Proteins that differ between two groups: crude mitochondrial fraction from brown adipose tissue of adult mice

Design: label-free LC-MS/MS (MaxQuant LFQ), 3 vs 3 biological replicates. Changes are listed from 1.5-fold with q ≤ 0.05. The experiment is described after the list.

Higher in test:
• Ehhadh Peroxisomal bifunctional enzyme | 20×, 3/3 agree
• Cox17 Cytochrome c oxidase copper chaperone | 12×, 3/3 agree
• Ctsz Cathepsin Z | 6.8×, 3/3 agree
• Abcd3 ATP-binding cassette sub-family D member 3 | 4.5×, 3/3 agree
• Hk2 Hexokinase-2 | 3.9×, 3/3 agree
• Fasn Fatty acid synthase | 3.9×, 3/3 agree
• Timm13 Mitochondrial import inner membrane translocase subunit Tim13 | 3.7×, 3/3 agree
• Ucp1 Mitochondrial brown fat uncoupling protein 1 | 3.6×, 3/3 agree
• Acox1 Peroxisomal acyl-coenzyme A oxidase 1 | 3.5×, 3/3 agree
• Timm8b Mitochondrial import inner membrane translocase subunit Tim8 B | 3.4×, 3/3 agree
• Comtd1 Catechol O-methyltransferase domain-containing protein 1 | 3.2×, 3/3 agree
• Ucp3 Putative mitochondrial transporter UCP3 | 3.1×, 3/3 agree
• Timm8a1 Mitochondrial import inner membrane translocase subunit Tim8 A | 3.1×, 3/3 agree
• Coa7 Cytochrome c oxidase assembly factor 7 | 3.1×, 3/3 agree
• Rab1a Ras-related protein Rab-1A | 3×, 3/3 agree
• Hsd17b12 Very-long-chain 3-oxoacyl-CoA reductase | 3×, 3/3 agree
• Cyb5b Cytochrome b5 type B | 2.8×, 3/3 agree
• Scp2 Sterol carrier protein 2 | 2.8×, 3/3 agree
• Gfm1 Elongation factor G, mitochondrial | 2.7×, 3/3 agree
• Hccs Holocytochrome c-type synthase | 2.7×, 3/3 agree
• Mcee Methylmalonyl-CoA epimerase, mitochondrial | 2.7×, 2/2 agree
• Cat Catalase | 2.6×, 3/3 agree
• Fdx1 Adrenodoxin, mitochondrial | 2.6×, 3/3 agree
• Clpx ATP-dependent clpX-like chaperone, mitochondrial | 2.4×, 3/3 agree
• Pam16 Mitochondrial import inner membrane translocase subunit TIM16 | 2.4×, 3/3 agree
• Clpb Mitochondrial disaggregase | 2.3×, 3/3 agree
• Hsd17b4 Peroxisomal multifunctional enzyme type 2 | 2.3×, 3/3 agree
• Bcap31 B-cell receptor-associated protein 31 | 2.2×, 3/3 agree
• Eef2 Elongation factor 2 | 2.2×, 3/3 agree
• Ppif Peptidyl-prolyl cis-trans isomerase F, mitochondrial | 2.2×, 3/3 agree
• Chchd2 Coiled-coil-helix-coiled-coil-helix domain-containing protein 2 | 2.2×, 3/3 agree
• Ccdc51 Mitochondrial potassium channel | 2.2×, 3/3 agree
• Ak2 Adenylate kinase 2, mitochondrial | 2.1×, 3/3 agree
• Tomm40 Mitochondrial import receptor subunit TOM40 homolog | 2×, 3/3 agree
• Poldip2 Polymerase delta-interacting protein 2 | 2×, 3/3 agree
• Ppia Peptidyl-prolyl cis-trans isomerase A | 2×, 3/3 agree
• Rmdn3 Regulator of microtubule dynamics protein 3 | 1.9×, 3/3 agree
• Dnaja3 DnaJ homolog subfamily A member 3, mitochondrial | 1.9×, 3/3 agree
• Chchd4 Mitochondrial intermembrane space import and assembly protein 40 | 1.9×, 3/3 agree
• Sqor Sulfide:quinone oxidoreductase, mitochondrial | 1.9×, 3/3 agree
• Pdk4 [Pyruvate dehydrogenase (acetyl-transferring)] kinase isozyme 4, mitochondrial | 1.9×, 3/3 agree
• Atp5f1d ATP synthase F(1) complex subunit delta, mitochondrial | 1.8×, 3/3 agree
• Coa6 Cytochrome c oxidase assembly factor 6 homolog | 1.8×, 3/3 agree
• Ywhab 14-3-3 protein beta/alpha | 1.8×, 3/3 agree
• Oxa1l Mitochondrial inner membrane protein OXA1L | 1.8×, 3/3 agree
• Idh1 Isocitrate dehydrogenase [NADP] cytoplasmic | 1.8×, 3/3 agree
• Rmdn1 Regulator of microtubule dynamics protein 1 | 1.8×, 3/3 agree
• Timm10b Mitochondrial import inner membrane translocase subunit Tim10 B | 1.8×, 3/3 agree
• Gapdh Glyceraldehyde-3-phosphate dehydrogenase | 1.8×, 3/3 agree
• Acad11 Acyl-CoA dehydrogenase family member 11 | 1.8×, 3/3 agree
• Sars2 Serine--tRNA ligase, mitochondrial | 1.8×, 3/3 agree
• Cyb5r1 NADH-cytochrome b5 reductase 1 | 1.8×, 3/3 agree
• Dnajc11 DnaJ homolog subfamily C member 11 | 1.7×, 3/3 agree
• Grn Progranulin | 1.7×, 3/3 agree
• Hspa9 Stress-70 protein, mitochondrial | 1.7×, 3/3 agree
• Stom Stomatin | 1.7×, 3/3 agree
• Acp6 Lysophosphatidic acid phosphatase type 6 | 1.7×, 3/3 agree
• Fabp4 Fatty acid-binding protein, adipocyte | 1.7×, 3/3 agree
• Ldha L-lactate dehydrogenase A chain | 1.7×, 3/3 agree
• Fabp3 Fatty acid-binding protein, heart | 1.7×, 3/3 agree
• Gpd1 Glycerol-3-phosphate dehydrogenase [NAD(+)], cytoplasmic | 1.7×, 3/3 agree
• Mtres1 Mitochondrial transcription rescue factor 1 | 1.6×, 3/3 agree
• Atp5f1c ATP synthase F(1) complex subunit gamma, mitochondrial | 1.6×, 3/3 agree
• Lamp1 Lysosome-associated membrane glycoprotein 1 | 1.6×, 3/3 agree
• Grpel1 GrpE protein homolog 1, mitochondrial | 1.6×, 3/3 agree
• Timm50 Mitochondrial import inner membrane translocase subunit TIM50 | 1.6×, 3/3 agree
• Yme1l1 ATP-dependent zinc metalloprotease YME1L1 | 1.6×, 3/3 agree
• Fam136a Protein FAM136A | 1.6×, 3/3 agree
• Hspe1 10 kDa heat shock protein, mitochondrial | 1.6×, 3/3 agree
• Parl Presenilin-associated rhomboid-like protein, mitochondrial | 1.6×, 3/3 agree
• Coa3 Cytochrome c oxidase assembly factor 3 homolog, mitochondrial | 1.6×, 3/3 agree
• Lamp2 Lysosome-associated membrane glycoprotein 2 | 1.6×, 3/3 agree
• Fmo1 Flavin-containing monooxygenase 1 | 1.6×, 3/3 agree
• Mtarc2 Mitochondrial amidoxime reducing component 2 | 1.6×, 3/3 agree
• Sacm1l Phosphatidylinositol-3-phosphatase SAC1 | 1.5×, 3/3 agree
• Ephx2 Bifunctional epoxide hydrolase 2 | 1.5×, 3/3 agree
• Acyp2 Acylphosphatase-2 | 1.5×, 3/3 agree
• Isca1 Iron-sulfur cluster assembly 1 homolog, mitochondrial | 1.5×, 3/3 agree
• Cox7a2l Cytochrome c oxidase subunit 7A2-like, mitochondrial | 1.5×, 3/3 agree
• Mdh1 Malate dehydrogenase, cytoplasmic | 1.5×, 3/3 agree
• Stoml2 Stomatin-like protein 2, mitochondrial | 1.5×, 3/3 agree
• Mtx3 Metaxin | 1.5×, 3/3 agree
• Acsl1 Long-chain-fatty-acid--CoA ligase 1 | 1.5×, 3/3 agree

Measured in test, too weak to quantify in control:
• Gk Glycerol kinase | 3/3 replicates
• Apmap Adipocyte plasma membrane-associated protein | 3/3 replicates
• Mtco1 Cytochrome c oxidase subunit 1 | 3/3 replicates
• Rab6b/Rab6a Ras-related protein Rab-6B | 3/3 replicates
• Bdh1 D-beta-hydroxybutyrate dehydrogenase, mitochondrial | 3/3 replicates
• Dnajc15 DnaJ homolog subfamily C member 15 | 3/3 replicates
• Acsl5 Long-chain-fatty-acid--CoA ligase 5 | 3/3 replicates
• Gmpr GMP reductase 1 | 3/3 replicates
• Cend1 Cell cycle exit and neuronal differentiation protein 1 | 3/3 replicates
• Lonp2 Lon protease homolog 2, peroxisomal | 3/3 replicates
• Hpdl 4-hydroxyphenylpyruvate dioxygenase-like protein | 3/3 replicates
• Mtch1 Mitochondrial carrier homolog 1 | 3/3 replicates
• Pex14 Peroxisomal membrane protein PEX14 | 3/3 replicates
• Plin2 Perilipin-2 | 3/3 replicates
• C3 Complement C3 | 3/3 replicates
• Slc27a2 Long-chain fatty acid transport protein 2 | 3/3 replicates
• Tstd3 Thiosulfate sulfurtransferase/rhodanese-like domain-containing protein 3 | 3/3 replicates
• Atp6v1b2 V-type proton ATPase subunit B, brain isoform | 3/3 replicates
• Manf Mesencephalic astrocyte-derived neurotrophic factor | 3/3 replicates

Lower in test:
• Plin4 Perilipin-4 | 22×, 2/2 agree
• Lipe Hormone-sensitive lipase | 6.5×, 2/2 agree
• Ahnak AHNAK nucleoprotein | 4.9×, 2/2 agree
• Sdr39u1 Epimerase family protein SDR39U1 | 3.5×, 3/3 agree
• Rac1/Rac3/Rac2 Ras-related C3 botulinum toxin substrate 1 | 3.1×, 3/3 agree
• Ehd2 EH domain-containing protein 2 | 3×, 3/3 agree
• Coq8a Atypical kinase COQ8A, mitochondrial | 3×, 3/3 agree
• Plin1 Perilipin-1 | 2.8×, 3/3 agree
• Tmt1a Methyltransferase like 7A1 | 2.8×, 2/2 agree
• Ldhd Probable D-lactate dehydrogenase, mitochondrial | 2.7×, 3/3 agree
• Alas1 5-aminolevulinate synthase, non-specific, mitochondrial | 2.6×, 3/3 agree
• Rtn4ip1 NAD(P)H oxidoreductase RTN4IP1, mitochondrial | 2.3×, 3/3 agree
• Pck2 Phosphoenolpyruvate carboxykinase [GTP], mitochondrial | 2.3×, 3/3 agree
• Slc1a5 Neutral amino acid transporter B(0) | 2.2×, 2/2 agree
• Cavin1 Caveolae-associated protein 1 | 2.2×, 3/3 agree
• Dcn Decorin | 2.1×, 3/3 agree
• Aoc3 Amine oxidase [copper-containing] 3 | 2.1×, 3/3 agree
• Ndufb4 NADH dehydrogenase [ubiquinone] 1 beta subcomplex subunit 4 | 2.1×, 3/3 agree
• Ca3 Carbonic anhydrase 3 | 2×, 3/3 agree
• Coq9 Ubiquinone biosynthesis protein COQ9, mitochondrial | 1.9×, 3/3 agree
• Coq6 Ubiquinone biosynthesis monooxygenase COQ6, mitochondrial | 1.9×, 3/3 agree
• Tufm Elongation factor Tu, mitochondrial | 1.9×, 3/3 agree
• Sptbn1 Spectrin beta chain, non-erythrocytic 1 | 1.9×, 3/3 agree
• Ehd1 EH domain-containing protein 1 | 1.8×, 3/3 agree
• Ctsb Cathepsin B | 1.8×, 3/3 agree
• Micos13 MICOS complex subunit MIC13 | 1.8×, 3/3 agree
• Steap4 Metalloreductase STEAP4 | 1.8×, 2/2 agree
• Suclg2 Succinate--CoA ligase [GDP-forming] subunit beta, mitochondrial | 1.7×, 3/3 agree
• H1-2 Histone H1.2 | 1.7×, 3/3 agree
• Ces1d Carboxylesterase 1D | 1.7×, 3/3 agree
• Prdx2 Peroxiredoxin-2 | 1.7×, 3/3 agree
• Ndufab1 Acyl carrier protein, mitochondrial | 1.7×, 3/3 agree
• Hist1h2bp/H2bc12/H2bc3/… Histone H2B type 1-P | 1.7×, 3/3 agree
• Coasy Bifunctional coenzyme A synthase | 1.7×, 3/3 agree
• Rmnd1 Required for meiotic nuclear division protein 1 homolog | 1.7×, 3/3 agree
• Hscb Iron-sulfur cluster co-chaperone protein HscB | 1.6×, 3/3 agree
• Mrpl49 Large ribosomal subunit protein mL49 | 1.6×, 3/3 agree
• Vim Vimentin | 1.6×, 3/3 agree
• Pdk1 [Pyruvate dehydrogenase (acetyl-transferring)] kinase isozyme 1, mitochondrial | 1.6×, 3/3 agree
• Mrpl44 Large ribosomal subunit protein mL44 | 1.6×, 3/3 agree
• Mrpl15 Large ribosomal subunit protein uL15m | 1.6×, 2/2 agree
• Mrpl46 Large ribosomal subunit protein mL46 | 1.6×, 3/3 agree
• Sptan1 Spectrin alpha chain, non-erythrocytic 1 | 1.6×, 3/3 agree
• Coq5 2-methoxy-6-polyprenyl-1,4-benzoquinol methylase, mitochondrial | 1.6×, 3/3 agree
• Ogdh 2-oxoglutarate dehydrogenase complex component E1 | 1.6×, 3/3 agree
• Park7 Parkinson disease protein 7 homolog | 1.6×, 3/3 agree
• Coq7 NADPH-dependent 3-demethoxyubiquinone 3-hydroxylase, mitochondrial | 1.6×, 3/3 agree
• Auh Methylglutaconyl-CoA hydratase, mitochondrial | 1.6×, 3/3 agree
• Isoc2a Isochorismatase domain-containing protein 2A | 1.6×, 3/3 agree
• Mrpl40 Large ribosomal subunit protein mL40 | 1.5×, 3/3 agree
• Actg1 Actin, cytoplasmic 2 | 1.5×, 3/3 agree
• Ndufb9 NADH dehydrogenase [ubiquinone] 1 beta subcomplex subunit 9 | 1.5×, 3/3 agree
• Echdc3 Enoyl-CoA hydratase domain-containing protein 3, mitochondrial | 1.5×, 3/3 agree

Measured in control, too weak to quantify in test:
• Micos10 MICOS complex subunit Mic10 | 3/3 replicates
• Ctsf Cathepsin F | 3/3 replicates
• Gnb1 Guanine nucleotide-binding protein G(I)/G(S)/G(T) subunit beta-1 | 3/3 replicates
• Maip1 m-AAA protease-interacting protein 1, mitochondrial | 3/3 replicates
• Apoe Apolipoprotein E | 3/3 replicates
• Cyp27a1 Sterol 26-hydroxylase, mitochondrial | 3/3 replicates
• Gnaq Guanine nucleotide-binding protein G(q) subunit alpha | 3/3 replicates
• H6pd GDH/6PGL endoplasmic bifunctional protein | 3/3 replicates
• Ralb Ras-related protein Ral-B | 3/3 replicates
• Tomm7 Mitochondrial import receptor subunit TOM7 homolog | 3/3 replicates
• Tpd52l2 Tumor protein D54 | 3/3 replicates
• Msrb2 Methionine-R-sulfoxide reductase B2, mitochondrial | 3/3 replicates
• Arsa/Galns Arylsulfatase A | 3/3 replicates
• Mipep Mitochondrial intermediate peptidase | 3/3 replicates
• Mfn1 Mitofusin-1 | 3/3 replicates

What differed: cold (6 °C) for 3 days vs thermoneutrality (30 °C). Wild-type mice housed at thermoneutrality (30 °C) were compared with mice moved to 6 °C for 3 days. Crude mitochondria were isolated from interscapular brown adipose tissue. Over several days of cold, brown fat mitochondria remodel their cristae and increase their capacity for UCP1-mediated heat production. The fraction is crude and includes lipid-droplet, ER and peroxisomal proteins.

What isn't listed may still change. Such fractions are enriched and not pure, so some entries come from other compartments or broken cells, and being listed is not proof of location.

UCP1 and UCP3 are both higher, and so are peroxisomal β-oxidation proteins (EHHADH, ACOX1, HSD17B4, ABCD3, catalase, SCP2), while glycerol kinase is detected only in the cold. Perilipin-4, perilipin-1 and hormone-sensitive lipase are strongly lower, consistent with depletion of lipid droplets.